# PDLIM7 PDZ and LIM domain 7, Chlorocebus sabaeus [A0A0D9R8T1]

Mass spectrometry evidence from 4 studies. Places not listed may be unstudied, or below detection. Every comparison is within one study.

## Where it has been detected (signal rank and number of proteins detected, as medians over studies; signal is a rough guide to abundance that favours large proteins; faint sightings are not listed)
* COS-7 cells — no. 780 of 7900 (1 study)
* Vero E6 cells (Chlorocebus sabaeus with Severe acute respiratory syndrome coronavirus 2) — no. 1100 of 4400 (3 studies, 1100 to 2200)
* Vero E6 cells — no. 1900 of 5100 (2 studies, 1300 to 2600)